## Dis3l2 Dis3 like 3'-5' exoribonuclease 2, isoform C in Drosophila melanogaster

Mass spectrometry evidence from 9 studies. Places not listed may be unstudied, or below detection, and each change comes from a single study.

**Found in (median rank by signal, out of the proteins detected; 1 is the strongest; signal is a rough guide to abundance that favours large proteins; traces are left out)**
- S2R+ cells [no. 820 of 4200 (1 study)]
- testis [no. 1100 of 5700 (1 study)]
- prepupa [no. 2900 of 6900 (1 study)]
- larva [no. 2600 of 5100 (2 studies, 2100 to 3200)]
- head [no. 3600 of 5300 (3 studies, 1400 to 3800)]

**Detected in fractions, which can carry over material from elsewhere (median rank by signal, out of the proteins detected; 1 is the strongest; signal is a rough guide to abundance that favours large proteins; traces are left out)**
- Kc167 cells, nucleus [no. 1100 of 3600 (1 study)]

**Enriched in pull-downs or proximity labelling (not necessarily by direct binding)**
- anti-dCoREST pull-down vs IgG control, in anti-dCoREST pull-downs from nuclear extracts of Drosophila melanogaster S2 cells: 310× (n=4)